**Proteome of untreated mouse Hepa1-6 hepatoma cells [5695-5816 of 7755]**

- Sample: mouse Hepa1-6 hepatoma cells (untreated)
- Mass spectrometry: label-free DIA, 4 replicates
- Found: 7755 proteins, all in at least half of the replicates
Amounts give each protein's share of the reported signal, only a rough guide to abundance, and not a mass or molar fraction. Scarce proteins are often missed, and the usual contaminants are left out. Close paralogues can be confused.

- Kelch-like protein 25 (Klhl25)  6.2 ppm
- Chromobox protein homolog 2 (Cbx2)  6.2 ppm
- Receptor-type tyrosine-protein phosphatase gamma (Ptprg)  6.2 ppm
- DNA-directed RNA polymerase II subunit GRINL1A (Polr2m)  6.2 ppm
- Importin subunit alpha-5 (Kpna1)  6.2 ppm
- Secretion-regulating guanine nucleotide exchange factor (Sergef)  6.2 ppm
- Ras-related protein Rab-33B (Rab33b)  6.2 ppm
- Thiosulfate sulfurtransferase/rhodanese-like domain-containing protein 3 (Tstd3)  6.2 ppm
- Neutral ceramidase (Asah2)  6.2 ppm
- cGMP-dependent 3',5'-cyclic phosphodiesterase (Pde2a)  6.2 ppm
- Transmembrane protein 177 (Tmem177)  6.2 ppm
- Helicase ARIP4 (Rad54l2)  6.2 ppm
- Tubulin polymerization-promoting protein family member 3 (Tppp3)  6.2 ppm
- G-protein-signaling modulator 1 (Gpsm1)  6.2 ppm
- RING finger protein 141 (Rnf141)  6.2 ppm
- Rhophilin-2 (Rhpn2)  6.2 ppm
- Protein HIRA (Hira)  6.2 ppm
- Phosphatidylinositol 4-kinase beta (Pi4kb)  6.2 ppm
- Secretory carrier-associated membrane protein 5 (Scamp5)  6.2 ppm
- UPF0489 protein C5orf22 homolog (Q8BGC1)  6.1 ppm
- Histone H2B type 3-B (H2bc26/H2bu2)  6.1 ppm
- Intraflagellar transport protein 20 homolog (Ift20)  6.1 ppm
- Nuclear speckle splicing regulatory protein 1 (Nsrp1)  6.1 ppm
- Probable cysteine--tRNA ligase, mitochondrial (Cars2)  6.1 ppm
- [Pyruvate dehydrogenase [acetyl-transferring]]-phosphatase 2, mitochondrial (Pdp2)  6.1 ppm
- Iron-sulfur cluster assembly 1 homolog, mitochondrial (Isca1)  6.1 ppm
- NADH dehydrogenase [ubiquinone] 1 beta subcomplex subunit 2, mitochondrial (Ndufb2)  6.1 ppm
- Cilia- and flagella-associated protein 418 (Cfap418)  6.1 ppm
- Unconventional myosin-XIX (Myo19)  6.1 ppm
- Surfeit locus protein 1 (Surf1)  6.1 ppm
- Histone-lysine N-methyltransferase SETD1B (Setd1b)  6.1 ppm
- D-aminoacyl-tRNA deacylase 2 (Dtd2)  6.1 ppm
- Alanine--tRNA ligase, mitochondrial (Aars2)  6.1 ppm
- DENN domain-containing protein 1B (Dennd1b)  6.1 ppm
- MBT domain-containing protein 1 (Mbtd1)  6.1 ppm
- tRNA (carboxymethyluridine(34)-5-O)-methyltransferase ALKBH8 (Alkbh8)  6 ppm
- E3 ubiquitin-protein ligase ZNRF2 (Znrf2)  6 ppm
- Transmembrane protein 9B (Tmem9b)  6 ppm
- Endonuclease III-like protein 1 (Nthl1)  6 ppm
- Integrin alpha-5 (Itga5)  6 ppm
- BCL2/adenovirus E1B 19 kDa protein-interacting protein 2 (Bnip2)  6 ppm
- Glycerol-3-phosphate acyltransferase 3 (Gpat3)  6 ppm
- DNA-directed RNA polymerase III subunit RPC9 (Crcp)  6 ppm
- Phenylalanine--tRNA ligase, mitochondrial (Fars2)  6 ppm
- Coiled-coil domain-containing protein 167 (Ccdc167)  6 ppm
- Nucleoside diphosphate kinase 6 (Nme6)  6 ppm
- ADP-ribosylation factor-related protein 1 (Arfrp1)  6 ppm
- Ribosomal protein S6 kinase alpha-5 (Rps6ka5)  6 ppm
- Alpha- and gamma-adaptin-binding protein p34 (Aagab)  6 ppm
- Integrator complex subunit 12 (Ints12)  6 ppm
- rRNA-processing protein FCF1 homolog (Fcf1)  6 ppm
- Uncharacterized protein KIAA2013 (Kiaa2013)  5.9 ppm
- Cerebellar degeneration-related protein 2 (Cdr2)  5.9 ppm
- Actin-binding LIM protein 3 (Ablim3)  5.9 ppm
- Nesprin-1 (Syne1)  5.9 ppm
- Cell division cycle-associated protein 3 (Cdca3)  5.9 ppm
- SH2 domain-containing adapter protein B (Shb)  5.9 ppm
- Zinc transporter ZIP10 (Slc39a10)  5.9 ppm
- ARL14 effector protein (Arl14ep)  5.9 ppm
- Large ribosomal subunit protein bL35m (Mrpl35)  5.9 ppm
- Cyclic AMP-dependent transcription factor ATF-6 alpha (Atf6)  5.8 ppm
- Nucleotide exchange factor SIL1 (Sil1)  5.8 ppm
- MAP kinase-activating death domain protein (Madd)  5.8 ppm
- Zinc finger protein 428 (Znf428)  5.8 ppm
- Myosin light chain 6B (Myl6b)  5.8 ppm
- Cell death regulator Aven (Aven)  5.8 ppm
- TRAF-interacting protein with FHA domain-containing protein A (Tifa)  5.8 ppm
- Mitochondrial import receptor subunit TOM6 homolog (Tomm6)  5.8 ppm
- TBC1 domain family member 4 (Tbc1d4)  5.8 ppm
- GTP-binding protein 2 (Gtpbp2)  5.8 ppm
- MLX-interacting protein (Mlxip)  5.8 ppm
- Methenyltetrahydrofolate synthase domain-containing protein (Mthfsd)  5.8 ppm
- Coiled-coil domain-containing protein 186 (Ccdc186)  5.8 ppm
- Probable splicing factor YJU2B (Yju2b)  5.8 ppm
- Zinc finger CCCH-type with G patch domain-containing protein (Zgpat)  5.8 ppm
- DNA replication ATP-dependent helicase/nuclease DNA2 (Dna2)  5.8 ppm
- Tripartite motif-containing protein 3 (Trim3)  5.8 ppm
- Chromatin modification-related protein MEAF6 (Meaf6)  5.8 ppm
- LETM1 domain-containing protein 1 (Letmd1)  5.8 ppm
- Trans-1,2-dihydrobenzene-1,2-diol dehydrogenase (Dhdh)  5.7 ppm
- RNA polymerase II-associated protein 1 (Rpap1)  5.7 ppm
- Protein 4.1 (Epb41)  5.7 ppm
- Glucose-induced degradation protein 4 homolog (Gid4)  5.7 ppm
- MAPK regulated corepressor interacting protein 2 (Mcrip2)  5.7 ppm
- PDZ domain-containing protein 8 (Pdzd8)  5.7 ppm
- Cell growth regulator with RING finger domain protein 1 (Cgrrf1)  5.7 ppm
- PRELI domain-containing protein 1, mitochondrial (Prelid1)  5.7 ppm
- Inactive rhomboid protein 2 (Rhbdf2)  5.7 ppm
- tRNA:m(4)X modification enzyme TRM13 homolog (Trmt13)  5.7 ppm
- G2/mitotic-specific cyclin-B2 (Ccnb2)  5.7 ppm
- Neuron navigator 3 (Nav3)  5.7 ppm
- General transcription factor 3C polypeptide 6 (Gtf3c6)  5.7 ppm
- Sterile alpha motif domain-containing protein 9-like (Samd9l)  5.7 ppm
- Cadherin-related family member 2 (Cdhr2)  5.7 ppm
- E3 SUMO-protein ligase PIAS4 (Pias4)  5.7 ppm
- Interferon-related developmental regulator 2 (Ifrd2)  5.7 ppm
- Biogenesis of lysosome-related organelles complex 1 subunit 4 (Bloc1s4)  5.7 ppm
- Peroxisomal biogenesis factor 39 (Pex39)  5.7 ppm
- Upstream stimulatory factor 2 (Usf2)  5.7 ppm
- E3 ubiquitin-protein ligase TRIM41 (Trim41)  5.7 ppm
- Collagenase 3 (Mmp13)  5.7 ppm
- Cell division control protein 6 homolog (Cdc6)  5.7 ppm
- Small integral membrane protein 20 (Smim20)  5.7 ppm
- Nucleotide sugar transporter SLC35D1 (Slc35d1)  5.7 ppm
- Steryl-sulfatase (Sts)  5.6 ppm
- E3 ubiquitin-protein ligase TRAF7 (Traf7)  5.6 ppm
- DENN domain-containing protein 11 (Dennd11)  5.6 ppm
- Homer protein homolog 3 (Homer3)  5.6 ppm
- H(+)/Cl(-) exchange transporter 3 (Clcn3)  5.6 ppm
- Coiled-coil domain-containing protein 117 (Ccdc117)  5.6 ppm
- Nuclear exosome regulator NRDE2 (Nrde2)  5.6 ppm
- Midnolin (Midn)  5.6 ppm
- Dual specificity protein phosphatase 23 (Dusp23)  5.6 ppm
- Centrosomal protein of 97 kDa (Cep97)  5.6 ppm
- Gamma-adducin (Add3)  5.6 ppm
- Helicase POLQ-like (Helq)  5.6 ppm
- Amyloid beta precursor protein binding family B member 1 (Apbb1)  5.6 ppm
- Protein ABHD13 (Abhd13)  5.6 ppm
- Suppressor of tumorigenicity 7 protein (St7)  5.6 ppm
- ADP-ribosylation factor-binding protein GGA3 (Gga3)  5.6 ppm
- Guided entry of tail-anchored proteins factor CAMLG (Camlg)  5.6 ppm
- Myc-associated zinc finger protein (Maz)  5.6 ppm